Kinesin heavy chain (Khc) in Drosophila melanogaster [P17210]

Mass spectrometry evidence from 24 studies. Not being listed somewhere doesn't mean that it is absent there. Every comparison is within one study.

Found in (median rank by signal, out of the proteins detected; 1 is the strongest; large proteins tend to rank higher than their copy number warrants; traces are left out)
* S2R+ cells  rank 66 of 4200 (1 study)
* whole body  rank 100 of 3100 (3 studies, 64 to 1300)
* preblastoderm embryo extract  rank 140 of 2500 (1 study)
* embryo  rank 210 of 1600 (1 study)
* S2 cells (Drosophila melanogaster with Cricket paralysis virus)  rank 290 of 1400 (1 study)
* testis  rank 610 of 5700 (1 study)
* S2 cells  rank 320 of 1400 (1 study)
* head  rank 630 of 4600 (4 studies, 200 to 970)
* flight muscle  rank 460 of 2200 (1 study)
* prepupa  rank 940 of 6900 (1 study)
* midgut  rank 510 of 1400 (3 studies, 300 to 510)
* larva  rank 990 of 5100 (2 studies, 910 to 1100)
* trachea  rank 430 of 700 (1 study)
* female reproductive tract  rank 720 of 1700 (1 study)
* male accessory gland  rank 890 of 1500 (1 study)

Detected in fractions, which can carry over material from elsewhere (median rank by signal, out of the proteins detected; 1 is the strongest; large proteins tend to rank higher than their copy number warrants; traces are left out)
* ovarian somatic cells, chromatin  rank 51 of 690 (1 study)
* L2-4 cells, chromatin  rank 240 of 3400 (1 study)
* L2-4 cells, soluble nuclear extract  rank 320 of 3800 (1 study)
* brain, mitochondria  rank 280 of 2000 (1 study)
* L2-4 cells, cytoplasm  rank 460 of 3300 (1 study)
* L2-4 cells, membranes  rank 560 of 3900 (1 study)
* L2-4 cells, final pellet  rank 700 of 3300 (1 study)

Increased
* dissected guts of adult female Drosophila melanogaster; P. entomophila infection (16 h) vs uninfected: 1.6-fold (n=5)

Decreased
* Drosophila S2R+ cells; Virilizer knockdown vs lacZ control knockdown: 1.6-fold (n=4)

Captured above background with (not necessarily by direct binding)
* oligo-dT polyA+ RNA pull-downs from Drosophila S2 cells; UV crosslinked vs non-crosslinked: 12-fold (n=3)
* oligo-dT polyA+ RNA pull-downs from Drosophila S2 cells; formaldehyde crosslinked vs non-crosslinked: 14-fold (n=3)

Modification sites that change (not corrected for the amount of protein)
* K220 SUMOylation (diGly remnant on lysine) (P17210): ovaries of adult Drosophila melanogaster, Ni-affinity purified and K-GG enriched; 6xHis-SUMO-TR pull-down vs wild-type control pull-down: quantified only in His-SUMO (n=3)